**Cupriavidus necator hoxM, Hydrogenase expression/formation protein HoxM [P31909]**

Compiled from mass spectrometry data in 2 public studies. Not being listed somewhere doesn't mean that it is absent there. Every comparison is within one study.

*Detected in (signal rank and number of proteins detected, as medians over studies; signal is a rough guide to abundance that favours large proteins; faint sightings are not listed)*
- cultured cells  #740 of 4100 (1 study)

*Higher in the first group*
- 5% CO2 vs 0.05% CO2, in Cupriavidus necator H16 strain 2071 autotrophic cultures: 11x (n=3)

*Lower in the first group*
- dilution rate 0.25 per h vs 0.05 per h, both fructose-limited, in Cupriavidus necator H16 cells from substrate-limited chemostats: 5.3x (n=4)